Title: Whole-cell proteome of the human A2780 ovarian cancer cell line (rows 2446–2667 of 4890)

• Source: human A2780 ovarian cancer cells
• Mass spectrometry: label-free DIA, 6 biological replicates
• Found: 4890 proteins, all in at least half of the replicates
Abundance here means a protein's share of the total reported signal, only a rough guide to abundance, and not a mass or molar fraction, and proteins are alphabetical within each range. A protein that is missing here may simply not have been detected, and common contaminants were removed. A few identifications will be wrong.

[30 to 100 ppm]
ABHD11; ABRAXAS2; ACAP2; ADD1; ADD3; AGL; ALCAM; ANAPC4; ANK1; ANKFY1.
AP1M1; AQR; ARFGAP1; ARHGAP28; ARMC10; ARMC8; AS3MT; ASPH; ATL3; ATP6V1C1.
ATP6V1H; ATPAF1; BIN1; BIRC2; BIRC6; C11orf68; C1orf198; CASP1; CASP6; CASP7.
CBLB; CCDC51; CCNK; CENPV; CERS2; CIAO2B; CLPTM1L; CMC2; CNOT9; COA6.
COIL; COTL1; CPNE8; CPPED1; CREB1; CRIP2; CRYZL1; CSNK1D; CUL4B; DCAF7.
DCTN1; DDX55; DICER1; DOCK1; DOHH; EIF2B5; EIPR1; ELP1; EP300/CREBBP; ERLIN1.
EZR; FAM162A; FAM3C; FAM91A1; FBLN1; FBXO7; FHL3; FNTA; G3BP2; GABARAPL2.
GCLC; GDAP1; GGA2; GGH; GIT1; GOLGA3; GOSR1; GPKOW; GSK3B; GSTM2.
GTPBP1; HEXA; HIGD1A; HNRNPLL; HOOK3; HSPBP1; IRF2BPL; IVNS1ABP; KLC1; LAMTOR3.
LAMTOR5; LNPEP; LNPK; LPP; LTBP4; LYN; LYRM7; MAP1A; MAP1B; MAP2K2.
MAP2K4; MAPK14; MBD3; METTL13; MFN1; MGME1; MGST1; MIA2; MIEF1; MIPEP.
MMP1; MPG; MPI; MRI1; MRPL15; MRPL2; MRPL46; MRPS18A; MRPS25; MRPS33.
MRPS34; MTOR; MYH14; NCAPD2; NDUFS4; NELFB; NFKB2; NIFK; NOL6; NT5DC2.
NUBP1; NUDT16; NUDT16L1; NUP35; NUP62; OCRL; ORC2; P4HA2; PAK1IP1; PALS2.
PATJ; PCID2; PCOLCE; PDS5B; PIK3C3; PIR; PNISR; POGLUT3; POLR1B; POLR3D.
POP1; PPP4R3B/PPP4R3A; PPP6R1; PSMG3; PTDSS1; PTPRS; PYCR3; PYGB; RAB10; RAB12.
RABAC1; RABEPK; RABGAP1L; RAD21; RASSF8; RBM27; RBM28; RBM7; RBMS1; RBPJ.
RDH10; RIOX2; RNASEH2C; RPS19BP1; RTN3; SAMHD1; SARS2; SH3GLB1; SLC12A4; SLC20A1.
SLC27A4; SLX9; SNAP29; SNAPIN; SNRNP27; SNX17; SORBS3; SPC24; SPRY4; SRGAP2.
STAU1; STAU2; STK3; STX3; SYNGR2; TAF6L; TAP2; TBL1XR1; THAP11; TMCO1.
TMED2; TMEM205; TMEM214; TMEM70; TNIK; TPM2; TRIP10; TRMT1; TSEN34; TXLNA.
UACA; UBE2R2; UBL4A; UBXN4; UTP14A; UTP6; WASHC2A; WNK1; YIF1A; YIPF4.
YTHDC2; ZNRD2.